# Arabidopsis thaliana ATP-dependent zinc metalloprotease FTSH 2, chloroplastic (FTSH2)

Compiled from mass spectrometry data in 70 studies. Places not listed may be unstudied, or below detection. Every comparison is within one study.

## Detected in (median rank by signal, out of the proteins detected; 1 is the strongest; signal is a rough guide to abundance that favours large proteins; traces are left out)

leaf epidermis (Arabidopsis thaliana with Fusarium graminearum)  #44 of 3600 (1 study)
leaf epidermis  #54 of 3700 (1 study)
leaf  #120 of 2500 (15 studies, middle half 94 to 260)
rosette  #130 of 2700 (4 studies, 62 to 250)
seedling (Arabidopsis thaliana with Actinacidiphila cocklensis)  #140 of 2400 (1 study)
shoot  #200 of 4100 (6 studies, 95 to 1500)
seedling (Arabidopsis thaliana with Actinacidiphila bryophytorum)  #160 of 2400 (1 study)
seedling  #230 of 3800 (19 studies, middle half 110 to 390)
whole plant  #290 of 4600 (5 studies, 78 to 1900)
cell suspension culture  #1600 of 4800 (1 study)
mature pollen  #1500 of 3700 (1 study)
seed  #2500 of 7800 (1 study)
root  #3800 of 6200 (4 studies, 870 to 4700)

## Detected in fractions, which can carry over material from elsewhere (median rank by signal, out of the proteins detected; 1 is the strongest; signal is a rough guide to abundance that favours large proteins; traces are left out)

thylakoid, stroma lamellae  #5 of 410 (1 study)
leaf, chloroplasts  #15 of 1400 (1 study)
leaf, thylakoid BN-PAGE band 1  #14 of 460 (1 study)
leaf, thylakoid BN-PAGE band 2  #16 of 440 (1 study)
thylakoid, grana  #13 of 240 (1 study)
chloroplasts  #44 of 2000 (2 studies)
leaf, thylakoid BN-PAGE band 3  #21 of 380 (1 study)
shoot, thylakoids  #61 of 2600 (1 study)
leaf, thylakoid membranes  #45 of 1100 (3 studies, 36 to 63)
leaf, plasmodesmata  #38 of 150 (1 study)
leaf, cell wall  #210 of 2300 (1 study)
root, plasma membrane  #440 of 4800 (1 study)
leaf, membranes  #290 of 2000 (2 studies, 140 to 440)
inflorescence, nuclei-enriched extract  #480 of 3200 (1 study)

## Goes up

dry seeds of Arabidopsis thaliana; YFP-AFP2 overexpression vs dwa1 dwa2 double mutant, both in dwa1 dwa2 background: quantified only in YFP-AFP2 dwa1 dwa2 (n=3)
whole seedlings of Arabidopsis thaliana Col-0 grown 3 days in the dark; 8 h white light vs 0 h (etiolated): 2.4× (n=3)
whole seedlings of Arabidopsis thaliana Col-0 grown 3 days in the dark; 12 h white light vs 0 h (etiolated): 2.3× (n=3)
whole seedlings of Arabidopsis thaliana Col-0 grown 3 days in the dark; 24 h white light vs 0 h (etiolated): 5.6× (n=3)
whole seedlings of Arabidopsis thaliana Col-0 grown 3 days in the dark; 48 h white light vs 0 h (etiolated): 8.7× (n=3); this study has 2 more such comparisons
Arabidopsis thaliana cell suspension cultures; light-grown vs dark-grown: 4.5× (n=4)

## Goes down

leaves of 5-week-old Arabidopsis thaliana Col-0 plants; 8 h high light vs normal light: 1.5× (n=4)
3-day-old Arabidopsis thaliana seedlings; bpg2 mutant with heterozygous uS10c deletion vs wild type: 1.6× (n=3)
seedlings of Arabidopsis thaliana Col-0; 150 mM NaCl for 2 days vs untreated, in Col-0: 2.6× (n=3)
seedlings of Arabidopsis thaliana bes1-D mutant; 150 mM NaCl for 2 days vs untreated, in bes1-D: 3.1× (n=3)
6-day-old Arabidopsis thaliana Col-0 seedlings; lincomycin vs untreated, in Col-0: 16× (n=3)
6-day-old Arabidopsis thaliana gun1-102 mutant seedlings; lincomycin vs untreated, in gun1-102 mutant: 16× (n=3)
whole Arabidopsis thaliana plants; var1-1 mutant vs wild type, at 22 °C: 2.5× (n=3)
whole Arabidopsis thaliana plants; var1-1 mutant vs wild type, under cold stress at 12 °C: 6.7× (n=3)
Arabidopsis thaliana Col-0 plants; nitrogen starvation vs control with nitrogen: 3× (n=4)
Arabidopsis thaliana plants; carbon starvation vs control with carbon, in atg5 knockout: quantified only in atg5 control (n=4)
Arabidopsis thaliana plants; nitrogen starvation vs control with nitrogen, in atg5 knockout: 2.8× (n=4)
Arabidopsis thaliana plants; carbon starvation vs control with carbon, in atg7 knockout: 8.8× (n=4); this study has 2 more such comparisons

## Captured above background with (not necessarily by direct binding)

anti-GFP pull-downs from three-week-old Arabidopsis thaliana plants; SWP73B-YFP pull-down vs YFP-only control: 4.3× (n=6)
anti-GFP pull-downs from three-week-old Arabidopsis thaliana plants; SWP73A-YFP pull-down vs YFP-only control: 2.1× (n=6)